AVT1C (Amino acid transporter AVT1C) in Arabidopsis thaliana

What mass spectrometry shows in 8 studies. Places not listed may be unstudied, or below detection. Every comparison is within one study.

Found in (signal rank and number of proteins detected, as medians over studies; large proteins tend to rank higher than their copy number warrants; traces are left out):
- root | rank 3100 of 6600 (5 studies, 1700 to 4400)

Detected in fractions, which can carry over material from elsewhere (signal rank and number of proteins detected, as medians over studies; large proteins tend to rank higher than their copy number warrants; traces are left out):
- root, plasma membrane | rank 670 of 4800 (1 study)

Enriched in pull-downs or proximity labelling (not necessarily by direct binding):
- CASP1-TurboID vs cytosolic TurboID, in streptavidin pull-downs from roots of Arabidopsis thaliana seedlings fed biotin: 8.3× (n=3)
- CASP1-TurboID vs plasma membrane TurboID (SYP122), in streptavidin pull-downs from roots of Arabidopsis thaliana seedlings fed biotin: quantified only in CASP1-TurboID (n=3)

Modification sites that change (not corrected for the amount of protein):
- S132 phosphorylation (F4IUW3): phosphate vs phosphate-starved, in Arabidopsis thaliana suspension cell cultures: 2.2× higher (n=4)
- S87 phosphorylation (F4IUW3): phosphate vs phosphate-starved, in Arabidopsis thaliana suspension cell cultures: 8.2× higher (n=4)
- S88 phosphorylation (F4IUW3): phosphate vs phosphate-starved, in Arabidopsis thaliana suspension cell cultures: 7.8× higher (n=4)
- S92 phosphorylation (F4IUW3): phosphate vs phosphate-starved, in Arabidopsis thaliana suspension cell cultures: quantified only in phosphate (n=4)